Title: Ribosome biogenesis regulatory protein (RRS1), Gallus gallus [A0A1D5P6R9]

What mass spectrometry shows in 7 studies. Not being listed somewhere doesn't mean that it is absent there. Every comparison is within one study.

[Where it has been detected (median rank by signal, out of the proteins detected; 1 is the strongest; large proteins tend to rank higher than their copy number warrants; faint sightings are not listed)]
* DT40 cells; #1000 of 5100 (2 studies, 610 to 1400)
* chondrogenic micromass culture; #1200 of 5900 (1 study)
* midbrain; #1300 of 5800 (1 study)
* bursa of Fabricius (Gallus gallus with Reticuloendotheliosis virus); #1700 of 5600 (1 study)
* liver; #2800 of 5300 (1 study)

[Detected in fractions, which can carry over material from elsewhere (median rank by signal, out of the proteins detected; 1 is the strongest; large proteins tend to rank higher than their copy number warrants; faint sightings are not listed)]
* DT40 cells, chromatin; #96 of 4200 (1 study)

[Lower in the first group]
* chondrogenic micromass cultures from chicken embryonic limb bud chondroprogenitor cells | day 15 vs day 1 of chondrogenic culture | 2.6× (n=3)

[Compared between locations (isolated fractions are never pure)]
* Gallus gallus embryo cells | migrasomes (collagen) vs cell body | 2.5× lower (n=3)
* Gallus gallus embryo cells | migrasomes (trypsin) vs cell body | 2.4× lower (n=2)